**Protein abundance in stationary-phase Helicobacter pylori 26695 cells [1-336 of 1008]**

Wild-type Helicobacter pylori strain 26695, the sequenced reference strain of this gastric pathogen, was grown in broth under microaerophilic conditions to stationary phase. Whole cells were lysed and their proteome was measured by label-free mass spectrometry.

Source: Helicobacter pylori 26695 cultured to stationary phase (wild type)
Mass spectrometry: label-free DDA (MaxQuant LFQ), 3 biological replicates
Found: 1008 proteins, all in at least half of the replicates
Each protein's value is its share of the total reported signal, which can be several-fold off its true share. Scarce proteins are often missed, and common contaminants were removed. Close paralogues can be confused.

| symbol | name | amount (%) |
| --- | --- | --- |
| fldA | Flavodoxin | 7 |
| ahpC | Alkyl hydroperoxide reductase C | 5.6 |
| tuf | Elongation factor Tu | 5.1 |
| groEL | Chaperonin GroEL | 4 |
| HP_0695 | Hydantoin utilization protein A (HyuA) | 1.8 |
| dps | DNA protection during starvation protein | 1.7 |
| HP_0696 | N-methylhydantoinase | 1.7 |
| cagA | Cytotoxicity-associated immunodominant antigen | 1.5 |
| trxA | Thioredoxin | 1.5 |
| fusA | Elongation factor G | 1.5 |
| katA | Catalase | 1.4 |
| HP_1286 | Conserved hypothetical secreted protein | 1.3 |
| HP_0175 | Putative peptidyl-prolyl cis-trans isomerase HP_0175 | 1.3 |
| ureB | Urease subunit beta | 1.2 |
| ureA | Urease subunit alpha | 1.2 |
| fba | Fructose-bisphosphate aldolase | 0.88 |
| icd | Isocitrate dehydrogenase [NADP] | 0.88 |
| HP_1118 | Glutathione hydrolase proenzyme | 0.88 |
| dnaK | Chaperone protein DnaK | 0.87 |
| acnB | Aconitate hydratase B | 0.83 |
| rplL | Large ribosomal subunit protein bL12 | 0.79 |
| HP_1588 | UPF0174 protein HP_1588 | 0.79 |
| HP_1562 | Iron(III) ABC transporter, periplasmic iron-binding protein (CeuE) | 0.78 |
| HP_1458 | Thioredoxin | 0.71 |
| tpx | Thiol peroxidase | 0.71 |
| HP_0721 | Zinc ABC transporter substrate-binding protein | 0.69 |
| atpD | ATP synthase subunit beta | 0.69 |
| HP_1177 | Outer membrane protein (Omp27) | 0.67 |
| htpG | Chaperone protein HtpG | 0.64 |
| rpoBC | Bifunctional DNA-directed RNA polymerase subunit beta-beta' | 0.57 |
| tig | Trigger factor | 0.56 |
| HP_0599 | Hemolysin secretion protein (HylB) | 0.53 |
| atpA | ATP synthase subunit alpha | 0.53 |
| HP_0561 | 3-oxoacyl-[acyl-carrier-protein] reductase | 0.52 |
| HP_0317 | Outer membrane protein (Omp9) | 0.52 |
| groES | Co-chaperonin GroES | 0.52 |
| aroQ | 3-dehydroquinate dehydratase | 0.51 |
| gltA | Citrate synthase | 0.5 |
| lpp20 | LPP20 lipoprotein | 0.5 |
| pepA | Cytosol aminopeptidase | 0.48 |
| clpB | Chaperone protein ClpB | 0.48 |
| hpaA | Neuraminyllactose-binding hemagglutinin | 0.47 |
| HP_0589 | Ferredoxin oxidoreductase, alpha subunit | 0.46 |
| hugZ | Heme oxygenase HugZ | 0.45 |
| rpsA | Small ribosomal subunit protein bS1 | 0.44 |
| rplA | Large ribosomal subunit protein uL1 | 0.43 |
| ndk | Nucleoside diphosphate kinase | 0.42 |
| HP_0099 | Methyl-accepting chemotaxis protein (TlpA) | 0.42 |
| tsf | Elongation factor Ts | 0.42 |
| HP_1561 | Iron(III) ABC transporter, periplasmic iron-binding protein (CeuE) | 0.41 |
| HP_1037 | Aminopeptidase HP_1037 | 0.41 |
| aspA | Aspartate ammonia-lyase | 0.41 |
| HP_0630 | Modulator of drug activity (Mda66) | 0.41 |
| bipA | Large ribosomal subunit assembly factor BipA | 0.4 |
| fumC | Fumarate hydratase class II | 0.4 |
| frdA | Fumarate reductase flavoprotein subunit | 0.38 |
| HP_1285 | Conserved hypothetical secreted protein | 0.36 |
| HP_1019 | Periplasmic serine endoprotease DegP-like | 0.35 |
| HP_1110 | Pyruvate ferredoxin oxidoreductase, alpha subunit | 0.33 |
| rplB | Large ribosomal subunit protein uL2 | 0.33 |
| pgk | Phosphoglycerate kinase | 0.31 |
| HP_1108 | Pyruvate ferredoxin oxidoreductase, gamma subunit | 0.31 |
| guaB | Inosine-5'-monophosphate dehydrogenase | 0.3 |
| iscS | Cysteine desulfurase IscS | 0.3 |
| trxB | Thioredoxin reductase | 0.3 |
| HP_0056 | Bifunctional protein PutA | 0.29 |
| hypB | Hydrogenase/urease maturation factor HypB | 0.28 |
| rplF | Large ribosomal subunit protein uL6 | 0.28 |
| msrAB | Peptide methionine sulfoxide reductase MsrA/MsrB | 0.28 |
| HP_0697 | Acetone carboxylase | 0.28 |
| HP_0231 | DsbG_N domain-containing protein | 0.27 |
| HP_0596 | Tumor necrosis factor alpha-inducing protein | 0.27 |
| eno | Enolase | 0.26 |
| recA | Protein RecA | 0.26 |
| glnA | Glutamine synthetase | 0.26 |
| rplY | Large ribosomal subunit protein bL25 | 0.25 |
| rpsG | Small ribosomal subunit protein uS7 | 0.25 |
| HP_1111 | Pyruvate ferredoxin oxidoreductase, beta subunit | 0.24 |
| rpsJ | Small ribosomal subunit protein uS10 | 0.24 |
| HP_0896 | Outer membrane protein (Omp19) | 0.24 |
| HP_0221 | Nitrogen fixation protein NifU | 0.23 |
| cheAY | Sensor histidine kinase CheAY | 0.23 |
| ftsH | ATP-dependent zinc metalloprotease FtsH | 0.23 |
| HP_0025 | Outer membrane protein (Omp2) | 0.22 |
| sodB | Superoxide dismutase [Fe] | 0.22 |
| rdxA | Oxygen-insensitive NADPH nitroreductase | 0.21 |
| rpsD | Small ribosomal subunit protein uS4 | 0.21 |
| efp | Elongation factor P | 0.21 |
| metK | S-adenosylmethionine synthase | 0.2 |
| dnaN | Beta sliding clamp | 0.2 |
| HP_1454 | LPP20 lipofamily protein | 0.2 |
| rplD | Large ribosomal subunit protein uL4 | 0.19 |
| HP_0138 | Conserved hypothetical iron-sulfur protein | 0.19 |
| ureG | Urease accessory protein UreG | 0.19 |
| nrdA | Ribonucleoside-diphosphate reductase subunit alpha | 0.19 |
| HP_0558 | 3-oxoacyl-[acyl-carrier-protein] synthase 2 | 0.19 |
| ileS | Isoleucine--tRNA ligase | 0.19 |
| vacA | Vacuolating cytotoxin autotransporter | 0.19 |
| rplK | Large ribosomal subunit protein uL11 | 0.19 |
| mrp | Iron-sulfur cluster carrier protein | 0.19 |
| rpsM | Small ribosomal subunit protein uS13 | 0.19 |
| luxS | S-ribosylhomocysteine lyase | 0.19 |
| greA | Transcription elongation factor GreA | 0.19 |
| rplC | Large ribosomal subunit protein uL3 | 0.19 |
| rpmC | Large ribosomal subunit protein uL29 | 0.19 |
| kdsA | 2-dehydro-3-deoxyphosphooctonate aldolase | 0.18 |
| HP_1564 | Lipoprotein | 0.18 |
| HP_0827 | Ss-DNA binding protein 12RNP2 | 0.18 |
| adk | Adenylate kinase | 0.18 |
| HP_1104 | Cinnamyl-alcohol dehydrogenase ELI3-2 (Cad) | 0.18 |
| aspS | Aspartate--tRNA(Asp/Asn) ligase | 0.18 |
| HP_0397 | D-3-phosphoglycerate dehydrogenase | 0.18 |
| mqo | Malate:quinone oxidoreductase | 0.18 |
| secA | Protein translocase subunit SecA | 0.18 |
| HP_0912 | Outer membrane protein (Omp20) | 0.17 |
| HP_1172 | Glutamine ABC transporter, periplasmic glutamine-binding protein (GlnH) | 0.17 |
| pgdA | Peptidoglycan deacetylase | 0.17 |
| rpoA | DNA-directed RNA polymerase subunit alpha | 0.16 |
| cheY1 | Chemotaxis protein CheY1 | 0.16 |
| HP_1109 | Pyruvate ferredoxin oxidoreductase, delta subunit | 0.16 |
| HP_1117 | Beta-lactamase | 0.16 |
| arsR | Transcriptional regulatory protein ArsR | 0.16 |
| pqqE | Zinc protease PqqE | 0.16 |
| HP_1164 | Thioredoxin reductase (TrxB) | 0.16 |
| rplJ | Large ribosomal subunit protein uL10 | 0.16 |
| HP_1242 | DUF465 domain-containing protein | 0.15 |
| HP_1350 | Protease | 0.15 |
| HP_1186 | Carbonic anhydrase | 0.15 |
| HP_1540 | Ubiquinol cytochrome c oxidoreductase, Rieske 2Fe-2S subunit (FbcF) | 0.15 |
| HP_0090 | Malonyl CoA-acyl carrier protein transacylase | 0.15 |
| rpsE | Small ribosomal subunit protein uS5 | 0.15 |
| lon | Lon protease | 0.15 |
| HP_0370 | Biotin carboxylase | 0.15 |
| ppsA | Phosphoenolpyruvate synthase | 0.14 |
| grpE | Protein GrpE | 0.14 |
| hemE | Uroporphyrinogen decarboxylase | 0.14 |
| rpsB | Small ribosomal subunit protein uS2 | 0.14 |
| rplE | Large ribosomal subunit protein uL5 | 0.14 |
| HP_0690 | Acetyl coenzyme A acetyltransferase (Thiolase) (FadA) | 0.13 |
| HP_0913 | Outer membrane protein (Omp21) | 0.13 |
| alaS | Alanine--tRNA ligase | 0.13 |
| HP_0129 | DUF1104 domain-containing protein | 0.13 |
| HP_0485 | Catalase-related peroxidase | 0.13 |
| ffh | Signal recognition particle protein | 0.13 |
| HP_0097 | Lipoprotein | 0.13 |
| HP_0958 | zf-RING_7 domain-containing protein | 0.13 |
| rpsS | Small ribosomal subunit protein uS19 | 0.13 |
| pyrH | Uridylate kinase | 0.13 |
| gmhA | Phosphoheptose isomerase | 0.12 |
| frr | Ribosome-recycling factor | 0.12 |
| plsX | Phosphate acyltransferase | 0.12 |
| rplO | Large ribosomal subunit protein uL15 | 0.12 |
| rplW | Large ribosomal subunit protein uL23 | 0.12 |
| ftsZ | Cell division protein FtsZ | 0.12 |
| rpsI | Small ribosomal subunit protein uS9 | 0.12 |
| vdlD | Protein VdlD | 0.12 |
| rplM | Large ribosomal subunit protein uL13 | 0.12 |
| HP_0672 | Aminotransferase | 0.12 |
| infB | Translation initiation factor IF-2 | 0.12 |
| HP_0185 | SPOR domain-containing protein | 0.12 |
| HP_1507 | Conserved hypothetical ATP-binding protein | 0.12 |
| HP_0973 | SLT domain-containing protein | 0.12 |
| pnp | Polyribonucleotide nucleotidyltransferase | 0.11 |
| amiE | Aliphatic amidase | 0.11 |
| thrS | Threonine--tRNA ligase | 0.11 |
| rplI | Large ribosomal subunit protein bL9 | 0.11 |
| cheZ | Protein phosphatase CheZ | 0.11 |
| ftnA | Bacterial non-heme ferritin | 0.11 |
| gyrB | DNA gyrase subunit B | 0.11 |
| frdB | Fumarate reductase iron-sulfur subunit | 0.11 |
| ymxG | Non-peptidase homolog YmxG | 0.11 |
| HP_1043 | Response regulator | 0.11 |
| acpP | Acyl carrier protein | 0.11 |
| clpX | ATP-dependent Clp protease ATP-binding subunit ClpX | 0.11 |
| HP_0103 | Methyl-accepting chemotaxis protein (TlpB) | 0.11 |
| rplR | Large ribosomal subunit protein uL18 | 0.11 |
| leuS | Leucine--tRNA ligase | 0.1 |
| pdxJ | Pyridoxine 5'-phosphate synthase | 0.1 |
| hup | DNA-binding protein HU | 0.1 |
| HP_1222 | D-lactate dehydrogenase (Dld) | 0.1 |
| ftsA | Cell division protein FtsA | 0.1 |
| clpP | ATP-dependent Clp protease proteolytic subunit | 0.1 |
| gyrA | DNA gyrase subunit A | 0.1 |
| rpsR | Small ribosomal subunit protein bS18 | 0.1 |
| HP_0606 | Membrane fusion protein (MtrC) | 0.1 |
| HP_0944 | RutC family protein HP_0944 | 0.1 |
| acsA | Acetyl-coenzyme A synthetase | 0.098 |
| HP_0605 | TolC family protein | 0.097 |
| HP_0591 | Ferredoxin oxidoreductase, gamma subunit | 0.097 |
| ppiA | Peptidyl-prolyl cis-trans isomerase | 0.096 |
| HP_0082 | Methyl-accepting chemotaxis transducer (TlpC) | 0.096 |
| rplS | Large ribosomal subunit protein bL19 | 0.096 |
| gatB | Aspartyl/glutamyl-tRNA(Asn/Gln) amidotransferase subunit B | 0.095 |
| HP_0470 | Oligoendopeptidase F (PepF) | 0.095 |
| HP_0096 | Phosphoglycerate dehydrogenase | 0.094 |
| rplT | Large ribosomal subunit protein bL20 | 0.093 |
| edd | Phosphogluconate dehydratase | 0.09 |
| pyrG | CTP synthase | 0.089 |
| carB | Carbamoyl phosphate synthase large chain | 0.089 |
| rho | Transcription termination factor Rho | 0.086 |
| ansA | Probable L-asparaginase | 0.086 |
| gmd | GDP-mannose 4,6-dehydratase | 0.086 |
| HP_0614 | RHH_1 domain-containing protein | 0.085 |
| HP_1266 | NADH-ubiquinone oxidoreductase, NQO3 subunit (NQO3) | 0.084 |
| ppa | Inorganic pyrophosphatase | 0.084 |
| rpsT | Small ribosomal subunit protein bS20 | 0.084 |
| HP_0632 | Quinone-reactive Ni/Fe hydrogenase, large subunit (HydB) | 0.084 |
| hcpC | Putative beta-lactamase HcpC | 0.083 |
| HP_0218 | Phospholipid-binding protein | 0.083 |
| HP_1014 | 7-alpha-hydroxysteroid dehydrogenase (HdhA) | 0.083 |
| ilvE | Branched-chain-amino-acid aminotransferase | 0.082 |
| HP_0305 | YceI domain-containing protein | 0.082 |
| dapD | 2,3,4,5-tetrahydropyridine-2,6-dicarboxylate N-succinyltransferase | 0.082 |
| HP_0719 | DUF1104 domain-containing protein | 0.08 |
| nusG | Transcription termination/antitermination protein NusG | 0.08 |
| HP_0404 | Uncharacterized HIT-like protein HP_0404 | 0.077 |
| serS | Serine--tRNA ligase | 0.077 |
| rpoD | RNA polymerase sigma factor RpoD | 0.077 |
| slyD | FKBP-type peptidyl-prolyl cis-trans isomerase SlyD | 0.076 |
| ssb | Single-stranded DNA-binding protein | 0.075 |
| glyA | Serine hydroxymethyltransferase | 0.075 |
| HP_0268 | HP0268 domain-containing protein | 0.075 |
| metG | Methionine--tRNA ligase | 0.075 |
| HP_0853 | ABC transporter, ATP-binding protein (YheS) | 0.074 |
| hslU | ATP-dependent protease ATPase subunit HslU | 0.073 |
| thrC | Threonine synthase | 0.072 |
| rnj | Ribonuclease J | 0.072 |
| tyrS | Tyrosine--tRNA ligase | 0.071 |
| ligA | DNA ligase | 0.07 |
| HP_0590 | Ferredoxin oxidoreductase, beta subunit | 0.07 |
| HP_0104 | 2,3-cyclic-nucleotide 2-phosphodiesterase (CpdB) | 0.068 |
| HP_0145 | Cytochrome c oxidase, monoheme subunit, membrane-bound (FixO) | 0.068 |
| rpsO | Small ribosomal subunit protein uS15 | 0.068 |
| fabH | Beta-ketoacyl-[acyl-carrier-protein] synthase III | 0.067 |
| ribH | 6,7-dimethyl-8-ribityllumazine synthase | 0.066 |
| HP_0642 | NAD(P)H-flavin oxidoreductase | 0.065 |
| hldE | Bifunctional protein HldE | 0.064 |
| parB | Probable chromosome-partitioning protein ParB | 0.064 |
| bcp | Putative peroxiredoxin bcp | 0.063 |
| HP_0924 | Probable tautomerase HP_0924 | 0.063 |
| mnmG | tRNA uridine 5-carboxymethylaminomethyl modification enzyme MnmG | 0.063 |
| purA | Adenylosuccinate synthetase | 0.063 |
| cysS | Cysteine--tRNA ligase | 0.062 |
| HP_0204 | Exported protein | 0.062 |
| HP_1227 | Cytochrome c-553 | 0.062 |
| rpsH | Small ribosomal subunit protein uS8 | 0.062 |
| minD | Septum site-determining protein MinD | 0.061 |
| cheV1 | Chemotaxis protein CheV1 | 0.061 |
| HP_1223 | Rhodanese domain-containing protein | 0.061 |
| HP_0646 | UTP--glucose-1-phosphate uridylyltransferase | 0.06 |
| HP_1542 | Polymer-forming cytoskeletal family protein | 0.06 |
| dnaE | DNA polymerase III subunit alpha | 0.06 |
| ychF | Ribosome-binding ATPase YchF | 0.06 |
| HP_1457 | Lipoprotein | 0.059 |
| mreB | Cell shape-determining protein MreB | 0.059 |
| rpoZ | DNA-directed RNA polymerase subunit omega | 0.059 |
| scoB | Succinyl-CoA:3-ketoacid coenzyme A transferase subunit B | 0.059 |
| rplX | Large ribosomal subunit protein uL24 | 0.059 |
| hisS | Histidine--tRNA ligase | 0.059 |
| pheT | Phenylalanine--tRNA ligase beta subunit | 0.057 |
| HP_0162 | Probable transcriptional regulatory protein HP_0162 | 0.057 |
| fcl | GDP-L-fucose synthase | 0.056 |
| HP_0902 | Cupin domain-containing protein | 0.056 |
| rplV | Large ribosomal subunit protein uL22 | 0.056 |
| HP_1135 | ATP synthase F1, subunit delta (AtpH) | 0.056 |
| gltX1 | Glutamate--tRNA ligase 1 | 0.056 |
| surE | 5'-nucleotidase SurE | 0.056 |
| lysS | Lysine--tRNA ligase | 0.056 |
| HP_1275 | Phosphomannomutase (AlgC)(Pseudomonas aeruginosa) | 0.055 |
| HP_0624 | Solute-binding signature and mitochondrial signature protein (AspB) | 0.055 |
| rplP | Large ribosomal subunit protein uL16 | 0.055 |
| gatA | Glutamyl-tRNA(Gln) amidotransferase subunit A | 0.055 |
| guaA | GMP synthase [glutamine-hydrolyzing] | 0.055 |
| HP_0371 | Biotin carboxyl carrier protein of acetyl-CoA carboxylase | 0.055 |
| scoA | Succinyl-CoA:3-ketoacid coenzyme A transferase subunit A | 0.054 |
| chePep | Chemotaxis regulatory protein ChePep | 0.054 |
| HP_0509 | Glycolate oxidase subunit (GlcD) | 0.054 |
| HP_0385 | DUF904 domain-containing protein | 0.053 |
| fur | Ferric uptake regulation protein | 0.053 |
| rhpA | DEAD-box ATP-dependent RNA helicase RhpA | 0.053 |
| HP_0377 | Thiol:disulfide interchange protein (DsbC), putative | 0.053 |
| HP_0035 | Nucleoid-associated protein HP_0035 | 0.052 |
| HP_0710 | Outer membrane protein | 0.052 |
| HP_0275 | ATP-dependent nuclease (AddB) | 0.052 |
| HP_0298 | Dipeptide ABC transporter, periplasmic dipeptide-binding protein (DppA) | 0.052 |
| fabI | Enoyl-[acyl-carrier-protein] reductase [NADH] FabI | 0.051 |
| atpG | ATP synthase gamma chain | 0.051 |
| HP_0043 | Mannose-1-phosphate guanylyltransferase | 0.051 |
| hemN | Oxygen-independent coproporphyrinogen III oxidase | 0.051 |
| rplU | Large ribosomal subunit protein bL21 | 0.051 |
| yajC | Sec translocon accessory complex subunit YajC | 0.05 |
| HP_0607 | Acriflavine resistance protein (AcrB) | 0.05 |
| nusA | Transcription termination/antitermination protein NusA | 0.05 |
| HP_0850 | Site-specific DNA-methyltransferase (adenine-specific) | 0.049 |
| HP_0130 | DUF4476 domain-containing protein | 0.049 |
| proS | Proline--tRNA ligase | 0.049 |
| HP_0134 | Phospho-2-dehydro-3-deoxyheptonate aldolase | 0.048 |
| polA | DNA polymerase I | 0.048 |
| fbp | Fructose-1,6-bisphosphatase class 1 | 0.048 |
| trpS | Tryptophan--tRNA ligase | 0.047 |
| HP_1173 | DUF4251 domain-containing protein | 0.047 |
| nuoD | NADH-quinone oxidoreductase subunit D | 0.046 |
| rpsF | Small ribosomal subunit protein bS6 | 0.046 |
| copP | COP-associated protein | 0.046 |
| rpsL | Small ribosomal subunit protein uS12 | 0.046 |
| ispG | 4-hydroxy-3-methylbut-2-en-1-yl diphosphate synthase (flavodoxin) | 0.046 |
| cheW | Chemotaxis protein CheW | 0.045 |
| HP_0227 | Outer membrane protein (Omp29) | 0.045 |
| HP_0137 | LUD_dom domain-containing protein | 0.045 |
| dapE | Succinyl-diaminopimelate desuccinylase | 0.045 |
| HP_0014 | Valyl-tRNA synthetase | 0.045 |
| speE | Polyamine aminopropyltransferase | 0.045 |
| infC | Translation initiation factor IF-3 | 0.044 |
| cadA | Cadmium, zinc and cobalt-transporting ATPase | 0.044 |
| HP_1193 | Aldo-keto reductase, putative | 0.044 |
| metB | Cystathionine gamma-synthase | 0.044 |
| HP_0252 | Outer membrane protein (Omp7) | 0.044 |
| HP_0564 | CopG family transcriptional regulator | 0.043 |
| HP_1024 | Co-chaperone-curved DNA binding protein A (CbpA) | 0.043 |
| glmS | Glutamine--fructose-6-phosphate aminotransferase [isomerizing] | 0.043 |
| HP_1125 | Peptidoglycan associated lipoprotein (Omp18) | 0.043 |
| HP_0360 | UDP-glucose 4-epimerase | 0.043 |
| HP_1398 | Alanine dehydrogenase | 0.042 |
| folD | Bifunctional protein FolD | 0.042 |
| HP_1243 | Outer membrane protein (Omp28) | 0.042 |
| hcpE | Putative beta-lactamase HcpE | 0.042 |
| tolB | Tol-Pal system protein TolB | 0.042 |
| HP_0977 | Conserved hypothetical secreted protein | 0.041 |
| HP_1079 | ATP/GTP phosphatase | 0.041 |
| cysM | Cysteine synthase | 0.041 |
| HP_1461 | Cytochrome c551 peroxidase | 0.041 |
| HP_1488 | 36 kDa antigen | 0.041 |
| ccoP | Cbb3-type cytochrome c oxidase subunit CcoP | 0.041 |
| HP_1236 | Competence protein | 0.04 |
| valS | Valine--tRNA ligase | 0.04 |
| rpsQ | Small ribosomal subunit protein uS17 | 0.04 |

Flavodoxin, the peroxiredoxin AhpC, elongation factor Tu and the chaperonin GroEL lead the list, with catalase, thioredoxin and Dps also near the top, which reflects how heavily this microaerophile invests in defence against oxidative stress. Values are percentage shares of the measured protein, not absolute amounts. Both urease subunits and the virulence factor CagA are among the most abundant proteins, as expected for H. pylori.